EHD1, EH domain containing 1, Macaca fascicularis

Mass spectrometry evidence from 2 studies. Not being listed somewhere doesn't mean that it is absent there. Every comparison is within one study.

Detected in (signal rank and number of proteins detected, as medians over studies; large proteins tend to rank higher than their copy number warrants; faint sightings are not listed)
- spinal cord | no. 810 of 5200 (1 study)
- cerebral cortex | no. 1700 of 5300 (1 study)

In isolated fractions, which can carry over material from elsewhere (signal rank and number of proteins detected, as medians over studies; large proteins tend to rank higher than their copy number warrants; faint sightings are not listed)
- cerebral cortex, synaptosomes | no. 2300 of 7900 (1 study)